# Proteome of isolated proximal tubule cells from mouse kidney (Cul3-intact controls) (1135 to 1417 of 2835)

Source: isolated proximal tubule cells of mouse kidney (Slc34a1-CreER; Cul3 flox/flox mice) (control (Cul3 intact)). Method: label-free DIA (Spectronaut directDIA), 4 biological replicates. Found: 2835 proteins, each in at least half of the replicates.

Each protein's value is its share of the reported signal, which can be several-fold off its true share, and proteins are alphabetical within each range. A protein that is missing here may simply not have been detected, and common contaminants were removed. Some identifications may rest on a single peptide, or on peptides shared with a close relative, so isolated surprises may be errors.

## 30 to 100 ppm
- Abcb10 (ATP-binding cassette sub-family B member 10, mitochondrial) [Q9JI39]
- Abcb1a (ATP-dependent translocase ABCB1) [P21447]
- Abcb7 (Iron-sulfur clusters transporter ABCB7, mitochondrial) [Q61102]
- Abhd11 (sn-1-specific diacylglycerol lipase ABHD11) [Q8K4F5]
- Abhd16a (Phosphatidylserine lipase ABHD16A) [Q9Z1Q2]
- Abi3bp (ABI gene family, member 3 (NESH)-binding protein) [A0A338P6S8]
- Acat3 (Acetyl-Coenzyme A acetyltransferase 3) [Q80X81]
- Acbd5 (Acyl-CoA-binding domain-containing protein 5) [Q5XG73]
- Acot8 (Acyl-coenzyme A thioesterase 8) [P58137]
- Acp2 (Lysosomal acid phosphatase) [P24638]
- Acy1 (Aminoacylase-1) [Q99JW2]
- Add3 (Gamma-adducin) [Q9QYB5]
- Afg3l1 (Mitochondrial inner membrane m-AAA protease component AFG3L1) [Q920A7]
- Agrn (Agrin) [A2ASQ1]
- Aimp1 (Aminoacyl tRNA synthase complex-interacting multifunctional protein 1) [P31230]
- Akr1b10 (Aldo-keto reductase family 1, member B10 (aldose reductase)) [G5E895]
- Akr1c18 (Aldo-keto reductase family 1 member C18) [Q8K023]
- Akr1c21 (Aldo-keto reductase family 1 member C21) [Q91WR5]
- Anxa13 (Annexin A13) [Q99JG3]
- Ap1m1 (AP-1 complex subunit mu-1) [P35585]
- Apeh (Acylamino-acid-releasing enzyme) [Q8R146]
- Arf6 (ADP-ribosylation factor 6) [P62331]
- Arhgap1 (Rho GTPase-activating protein 1) [Q5FWK3]
- Armc1 (Armadillo repeat-containing protein 1) [Q9D7A8]
- Arpc5l (Actin-related protein 2/3 complex subunit 5-like protein) [Q9D898]
- Arsb (Arylsulfatase B) [P50429]
- Asah1 (Acid ceramidase) [Q9WV54]
- Aspdh (Aspartate dehydrogenase domain-containing protein) [Q9DCQ2]
- Aup1 (Lipid droplet-regulating VLDL assembly factor AUP1) [P70295]
- Bcl2l13 (Bcl-2-like protein 13) [P59017]
- Bcs1l (Mitochondrial chaperone BCS1) [Q9CZP5]
- Bola1 (BolA-like protein 1) [Q9D8S9]
- Capza1 (F-actin-capping protein subunit alpha-1) [P47753]
- Capza2 (F-actin-capping protein subunit alpha-2) [P47754]
- Cask (Peripheral plasma membrane protein CASK) [O70589]
- Ccdc90b (Coiled-coil domain-containing protein 90B, mitochondrial) [Q8C3X2]
- Ccs (Copper chaperone for superoxide dismutase) [Q9WU84]
- Cd81 (CD81 antigen) [P35762]
- Cdhr2 (Cadherin-related family member 2) [E9Q7P9]
- Cers2 (Ceramide synthase 2) [Q924Z4]
- Cgnl1 (Cingulin-like protein 1) [Q6AW69]
- Chmp2a (Charged multivesicular body protein 2a) [Q9DB34]
- Clcn5 (H(+)/Cl(-) exchange transporter 5) [Q9WVD4]
- Cmbl (Carboxymethylenebutenolidase homolog) [Q8R1G2]
- Cmpk1 (UMP-CMP kinase) [Q9DBP5]
- Coa7 (Cytochrome c oxidase assembly factor 7) [Q921H9]
- Copa (Coatomer subunit alpha) [Q8CIE6]
- Copz1 (Coatomer subunit zeta-1) [P61924]
- Coq3 (Ubiquinone biosynthesis O-methyltransferase, mitochondrial) [Q8BMS4]
- Coq5 (2-methoxy-6-polyprenyl-1,4-benzoquinol methylase, mitochondrial) [Q9CXI0]
- Coq6 (Ubiquinone biosynthesis monooxygenase COQ6, mitochondrial) [Q8R1S0]
- Csad (Cysteine sulfinic acid decarboxylase) [Q9DBE0]
- Cst3 (Cystatin-C) [P21460]
- Cstb (Cystatin-B) [Q62426]
- Ctsl (Procathepsin L) [P06797]
- Ctss (Cathepsin S) [O70370]
- Ctsz (Cathepsin Z) [Q9WUU7]
- Cyb5r1 (NADH-cytochrome b5 reductase 1) [Q9DB73]
- Cyp27a1 (Sterol 26-hydroxylase, mitochondrial) [Q9DBG1]
- Cyp2a4 (Cytochrome P450 2A4) [P15392]
- Cyp2d26 (Cytochrome P450 2D26) [Q8CIM7]
- Cyp2e1 (Cytochrome P450 2E1) [Q05421]
- Cyp4b1 (Cytochrome P450 4B1) [Q64462]
- Dap3 (Small ribosomal subunit protein mS29) [Q9ER88]
- Ddah1 (N(G),N(G)-dimethylarginine dimethylaminohydrolase 1) [Q9CWS0]
- Ddx1 (ATP-dependent RNA helicase DDX1) [Q91VR5]
- Ddx3y (ATP-dependent RNA helicase DDX3Y) [Q62095]
- Dhfr (Dihydrofolate reductase) [P00375]
- Dhx15 (ATP-dependent RNA helicase DHX15) [O35286]
- Dhx9 (ATP-dependent RNA helicase A) [O70133]
- Dnaja2 (DnaJ homolog subfamily A member 2) [Q9QYJ0]
- Dync1h1 (Cytoplasmic dynein 1 heavy chain 1) [Q9JHU4]
- Ecsit (Evolutionarily conserved signaling intermediate in Toll pathway, mitochondrial) [Q9QZH6]
- Eef1d (Elongation factor 1-delta) [P57776]
- Efr3a (Protein EFR3 homolog A) [Q8BG67]
- Eif3j1/Eif3j2 (Eukaryotic translation initiation factor 3 subunit J-A) [Q3UGC7]
- Eif4a3 (Eukaryotic initiation factor 4A-III) [Q91VC3]
- Elavl1 (ELAV-like protein 1) [P70372]
- Emc1 (ER membrane protein complex subunit 1) [Q8C7X2]
- Eno3 (Beta-enolase) [P21550]
- Epb41 (Protein 4.1) [P48193]
- Eppk1 (Epiplakin) [Q8R0W0]
- Eprs1 (Bifunctional glutamate/proline--tRNA ligase) [Q8CGC7]
- Fars2 (Phenylalanine--tRNA ligase, mitochondrial) [Q99M01]
- Fdx1 (Adrenodoxin, mitochondrial) [P46656]
- Fkbp1a (Peptidyl-prolyl cis-trans isomerase FKBP1A) [P26883]
- Fkbp5 (Peptidyl-prolyl cis-trans isomerase FKBP5) [Q64378]
- Flad1 (FAD synthase) [Q8R123]
- Flot1 (Flotillin-1) [O08917]
- Fmo4 (Dimethylaniline monooxygenase [N-oxide-forming] 4) [Q8VHG0]
- FRRS1 (Ferric-chelate reductase 1) [Q8K385]
- Fth1 (Ferritin heavy chain) [P09528]
- Ftl1 (Ferritin light chain 1) [P29391]
- G3bp1 (Ras GTPase-activating protein-binding protein 1) [P97855]
- Gcnt1 (Beta-1,3-galactosyl-O-glycosyl-glycoprotein beta-1,6-N-acetylglucosaminyltransferase) [Q09324]
- Gdi1 (Rab GDP dissociation inhibitor alpha) [P50396]
- Gipc2 (PDZ domain-containing protein GIPC2) [Q9Z2H7]
- Glb1 (Beta-galactosidase) [P23780]
- Gm10358 (Glyceraldehyde-3-phosphate dehydrogenase) [A0A1D5RLD8]
- Gna11 (Guanine nucleotide-binding protein subunit alpha-11) [P21278]
- Gsn (Gelsolin) [P13020]
- Gsta4 (Glutathione S-transferase A4) [P24472]
- Gsto1 (Glutathione S-transferase omega-1) [O09131]
- Guca2b (Guanylate cyclase activator 2B) [O09051]
- H2ax (Histone H2AX) [P27661]
- H6pd (GDH/6PGL endoplasmic bifunctional protein) [Q8CFX1]
- Hacd3 (Very-long-chain (3R)-3-hydroxyacyl-CoA dehydratase 3) [Q8K2C9]
- Hexb (Beta-hexosaminidase subunit beta) [P20060]
- Hmgcs1 (Hydroxymethylglutaryl-CoA synthase, cytoplasmic) [Q8JZK9]
- Hnrnpdl (Heterogeneous nuclear ribonucleoprotein D-like) [Q9Z130]
- Hnrnph1 (Heterogeneous nuclear ribonucleoprotein H) [O35737]
- Hp1bp3 (Heterochromatin protein 1-binding protein 3) [Q3TEA8]
- Hspa4 (Heat shock 70 kDa protein 4) [Q61316]
- Htra2 (Serine protease HTRA2, mitochondrial) [Q9JIY5]
- Iba57 (Iron-sulfur cluster assembly factor IBA57, mitochondrial) [Q8CAK1]
- Ift140 (Intraflagellar transport protein 140 homolog) [E9PY46]
- Iqgap1 (Ras GTPase-activating-like protein IQGAP1) [Q9JKF1]
- Isoc2b (Isochorismatase domain-containing protein 2B) [Q9DCC7]
- Ist1 (IST1 homolog) [Q9CX00]
- Itgav (Integrin alpha-V) [P43406]
- Itpr1 (Inositol 1,4,5-trisphosphate-gated calcium channel ITPR1) [P11881]
- Kif5b (Kinesin-1 heavy chain) [Q61768]
- Kpnb1 (Importin subunit beta-1) [P70168]
- Kras (GTPase KRas) [P32883]
- Krt7 (Keratin, type II cytoskeletal 7) [Q9DCV7]
- Krt8 (Keratin, type II cytoskeletal 8) [P11679]
- Kyat1 (Kynurenine--oxoglutarate transaminase 1) [Q8BTY1]
- Lamtor1 (Ragulator complex protein LAMTOR1) [Q9CQ22]
- Lamtor4 (Ragulator complex protein LAMTOR4) [Q8CF66]
- Lars2 (Probable leucine--tRNA ligase, mitochondrial) [Q8VDC0]
- Lcp1 (Plastin-2) [Q61233]
- Letmd1 (LETM1 domain-containing protein 1) [Q924L1]
- Lman1 (Protein ERGIC-53) [Q9D0F3]
- Lpp (Lipoma-preferred partner homolog) [Q8BFW7]
- Manf (Mesencephalic astrocyte-derived neurotrophic factor) [Q9CXI5]
- Mat2a (S-adenosylmethionine synthase isoform type-2) [Q3THS6]
- Mcee (Methylmalonyl-CoA epimerase, mitochondrial) [Q9D1I5]
- Mesd (LRP chaperone MESD) [Q9ERE7]
- Mfn2 (Mitofusin-2) [Q80U63]
- Mia3 (Transport and Golgi organization protein 1 homolog) [Q8BI84]
- Mix23 (Protein MIX23) [Q8R3Q6]
- Mlycd (Malonyl-CoA decarboxylase, mitochondrial) [Q99J39]
- Mmgt1 (ER membrane protein complex subunit 5) [Q8K273]
- Mrpl1 (Large ribosomal subunit protein uL1m) [Q99N96]
- Mrpl10 (Large ribosomal subunit protein uL10m) [Q3TBW2]
- Mrpl15 (Large ribosomal subunit protein uL15m) [Q9CPR5]
- Mrpl17 (Large ribosomal subunit protein bL17m) [Q9D8P4]
- Mrpl19 (Large ribosomal subunit protein bL19m) [Q9D338]
- Mrpl24 (Large ribosomal subunit protein uL24m) [Q9CQ06]
- Mrpl38 (Large ribosomal subunit protein mL38) [Q8K2M0]
- Mrpl41 (Large ribosomal subunit protein mL41) [Q9CQN7]
- Mrpl43 (Large ribosomal subunit protein mL43) [Q99N89]
- Mrpl46 (Large ribosomal subunit protein mL46) [Q9EQI8]
- Mrpl58 (Large ribosomal subunit protein mL62) [Q8R035]
- Mrps31 (Small ribosomal subunit protein mS31) [Q61733]
- Mrps5 (Small ribosomal subunit protein uS5m) [Q99N87]
- Mrps6 (Small ribosomal subunit protein bS6m) [P58064]
- Mtdh (Protein LYRIC) [Q80WJ7]
- Mtpn (Myotrophin) [P62774]
- Mydgf (Myeloid-derived growth factor) [Q9CPT4]
- Myo1d (Unconventional myosin-Id) [Q5SYD0]
- Napa (Alpha-soluble NSF attachment protein) [Q9DB05]
- Naxd (ATP-dependent (S)-NAD(P)H-hydrate dehydratase) [Q9CZ42]
- Ndufaf1 (Complex I intermediate-associated protein 30, mitochondrial) [Q9CWX2]
- Ndufaf7 (Protein arginine methyltransferase NDUFAF7, mitochondrial) [Q9CWG8]
- Nfs1 (Cysteine desulfurase) [Q9Z1J3]
- Nhp2 (H/ACA ribonucleoprotein complex subunit 2) [Q9CRB2]
- Nipsnap3b (Protein NipSnap homolog 3B) [Q9CQE1]
- Nln (Neurolysin, mitochondrial) [Q91YP2]
- Nme3 (Nucleoside diphosphate kinase 3) [Q9WV85]
- Nono (Non-POU domain-containing octamer-binding protein) [Q99K48]
- Nox4 (NADPH oxidase 4) [Q9JHI8]
- Npm1 (Nucleophosmin) [Q61937]
- Nsdhl (Sterol-4-alpha-carboxylate 3-dehydrogenase, decarboxylating) [Q9R1J0]
- Nt5c3a (Cytosolic 5'-nucleotidase 3A) [Q9D020]
- Nucks1 (Nuclear ubiquitous casein and cyclin-dependent kinase substrate 1) [Q80XU3]
- Nudt8 (Mitochondrial coenzyme A diphosphatase NUDT8) [Q9CR24]
- Ogdhl (Transket_pyr domain-containing protein) [E9Q7L0]
- Opa3 (Optic atrophy 3 protein homolog) [Q505D7]
- Osbpl8 (Oxysterol-binding protein-related protein 8) [B9EJ86]
- Oxa1l (Mitochondrial inner membrane protein OXA1L) [Q8BGA9]
- Pals2 (Protein PALS2) [Q9JLB0]
- Pam16 (Mitochondrial import inner membrane translocase subunit TIM16) [Q9CQV1]
- Pdcd6 (Programmed cell death protein 6) [P12815]
- Pdcd6ip (Programmed cell death 6-interacting protein) [Q9WU78]
- Pdp2 ([Pyruvate dehydrogenase [acetyl-transferring]]-phosphatase 2, mitochondrial) [Q504M2]
- Pdxk (Pyridoxal kinase) [Q8K183]
- Pdzd11 (PDZ domain-containing protein 11) [Q9CZG9]
- Pgam2 (Phosphoglycerate mutase 2) [O70250]
- Pgls (6-phosphogluconolactonase) [Q9CQ60]
- Phf5a (PHD finger-like domain-containing protein 5A) [P83870]
- Phgdh (D-3-phosphoglycerate dehydrogenase) [Q61753]
- Phyh (Phytanoyl-CoA dioxygenase, peroxisomal) [O35386]
- Pkp4 (Plakophilin-4) [Q68FH0]
- Pls1 (Plastin-1) [Q3V0K9]
- Pon2 (Serum paraoxonase/arylesterase 2) [Q62086]
- Ppp1ca (Serine/threonine-protein phosphatase PP1-alpha catalytic subunit) [P62137]
- Ppp1cb (Serine/threonine-protein phosphatase PP1-beta catalytic subunit) [P62141]
- Prdx4 (Peroxiredoxin-4) [O08807]
- Preb (Guanine nucleotide-exchange factor SEC12) [Q9WUQ2]
- Prpf8 (Pre-mRNA-processing-splicing factor 8) [Q99PV0]
- Prps1 (Ribose-phosphate pyrophosphokinase 1) [Q9D7G0]
- Psmb2 (Proteasome subunit beta type-2) [Q9R1P3]
- Psmb5 (Proteasome subunit beta type-5) [O55234]
- Psmc5 (26S proteasome regulatory subunit 8) [P62196]
- Psmd1 (26S proteasome non-ATPase regulatory subunit 1) [Q3TXS7]
- Psmd11 (26S proteasome non-ATPase regulatory subunit 11) [Q8BG32]
- Ptbp1 (Polypyrimidine tract-binding protein 1) [P17225]
- Ptgr2 (Prostaglandin reductase 2) [Q8VDQ1]
- Pth1r (Parathyroid hormone/parathyroid hormone-related peptide receptor) [P41593]
- Ptma (Prothymosin alpha) [P26350]
- Ptms (Parathymosin) [Q9D0J8]
- Pxmp4 (Peroxisomal membrane protein 4) [Q9JJW0]
- Rab10 (Ras-related protein Rab-10) [P61027]
- Rab2a (Ras-related protein Rab-2A) [P53994]
- Rab5b (Ras-related protein Rab-5B) [P61021]
- Rars1 (Arginine--tRNA ligase, cytoplasmic) [Q9D0I9]
- Rars2 (Probable arginine--tRNA ligase, mitochondrial) [Q3U186]
- Rbm8a (RNA-binding protein 8A) [Q9CWZ3]
- Rmdn3 (Regulator of microtubule dynamics protein 3) [Q3UJU9]
- Rpl15 (Large ribosomal subunit protein eL15) [Q9CZM2]
- Rpl36 (Large ribosomal subunit protein eL36) [P47964]
- Rps27 (Small ribosomal subunit protein eS27) [Q6ZWU9]
- Rps29 (Small ribosomal subunit protein uS14) [P62274]
- Rrbp1 (Ribosome-binding protein 1) [Q99PL5]
- Ruvbl1 (RuvB-like 1) [P60122]
- Sccpdh (Saccharopine dehydrogenase-like oxidoreductase) [Q8R127]
- Scin (Scinderin) [Q60604]
- Sco2 (Protein SCO2 homolog, mitochondrial) [Q8VCL2]
- Sf3b2 (Splicing factor 3B subunit 2) [Q3UJB0]
- Sfxn2 (Sideroflexin-2) [Q925N2]
- Sfxn5 (Sideroflexin-5) [Q925N0]
- Sgpl1 (Sphingosine-1-phosphate lyase 1) [Q8R0X7]
- Sgpp1 (Sphingosine-1-phosphate phosphatase 1) [Q9JI99]
- Slc12a7 (Solute carrier family 12 member 7) [Q9WVL3]
- Slc17a3 (MFS domain-containing protein) [G3UWD9]
- Slc25a20 (Mitochondrial carnitine/acylcarnitine carrier protein) [Q9Z2Z6]
- Slc25a21 (Mitochondrial 2-oxodicarboxylate carrier) [Q8BZ09]
- Slc25a51 (Mitochondrial nicotinamide adenine dinucleotide transporter SLC25A51) [Q5HZI9]
- Slc26a1 (Sulfate anion transporter 1) [P58735]
- Slc7a9 (b(0,+)-type amino acid transporter 1) [Q9QXA6]
- Snrpa (U1 small nuclear ribonucleoprotein A) [Q62189]
- Snrpe (Small nuclear ribonucleoprotein E) [P62305]
- Snta1 (Alpha-1-syntrophin) [Q61234]
- Snu13 (NHP2-like protein 1) [Q9D0T1]
- Snx12 (Sorting nexin-12) [O70493]
- Snx6 (Sorting nexin-6) [Q6P8X1]
- Spg7 (Mitochondrial inner membrane m-AAA protease component paraplegin) [Q3ULF4]
- Spink1 (Serine protease inhibitor Kazal-type 1) [P09036]
- Spire2 (Protein spire homolog 2) [Q8K1S6]
- Spryd4 (SPRY domain-containing protein 4) [Q91WK1]
- Surf1 (Surfeit locus protein 1) [P09925]
- Tbca (Tubulin-specific chaperone A) [P48428]
- Tcp1 (T-complex protein 1 subunit alpha) [P11983]
- Tefm (Transcription elongation factor, mitochondrial) [Q5SSK3]
- Tfg (PB1 domain-containing protein) [Q9Z1A1]
- Them4 (Acyl-coenzyme A thioesterase THEM4) [Q3UUI3]
- Timm17b (Mitochondrial import inner membrane translocase subunit Tim17-B) [Q9Z0V7]
- Tm9sf3 (Transmembrane 9 superfamily member 3) [Q9ET30]
- Tmed10 (Transmembrane emp24 domain-containing protein 10) [Q9D1D4]
- Tmed7 (GOLD domain-containing protein) [D3YZZ5]
- Tmed9 (Transmembrane emp24 domain-containing protein 9) [Q99KF1]
- Tmlhe (Trimethyllysine dioxygenase, mitochondrial) [Q91ZE0]
- Tomm7 (Mitochondrial import receptor subunit TOM7 homolog) [Q9D173]
- Top1 (DNA topoisomerase 1) [Q04750]
- Tpm4 (Tropomyosin alpha-4 chain) [Q6IRU2]
- Trappc12 (Trafficking protein particle complex subunit 12) [Q8K2L8]
- Trim28 (Transcription intermediary factor 1-beta) [Q62318]
- Trpv4 (Transient receptor potential cation channel subfamily V member 4) [Q9EPK8]
- Tuba1c (Tubulin alpha-1C chain) [P68373]
- Tubb2b (Tubulin beta-2B chain) [Q9CWF2]
- Txn2 (Thioredoxin, mitochondrial) [P97493]
- Txndc12 (Thioredoxin domain-containing protein 12) [Q9CQU0]
- U2af2 (Splicing factor U2AF 65 kDa subunit) [P26369]
- Uba1 (Ubiquitin-like modifier-activating enzyme 1) [Q02053]
- Ugt2b34 (UDP-glucuronosyltransferase) [Q8K154]
- Vamp8 (Vesicle-associated membrane protein 8) [O70404]
- Vps29 (Vacuolar protein sorting-associated protein 29) [Q9QZ88]
- Vps35 (Vacuolar protein sorting-associated protein 35) [Q9EQH3]
- Ybx1 (Y-box-binding protein 1) [P62960]
- Yme1l1 (ATP-dependent zinc metalloprotease YME1L1) [O88967]
- Zmpste24 (CAAX prenyl protease 1 homolog) [Q80W54]
- Znf512 (Zinc finger protein 512) [Q69Z99]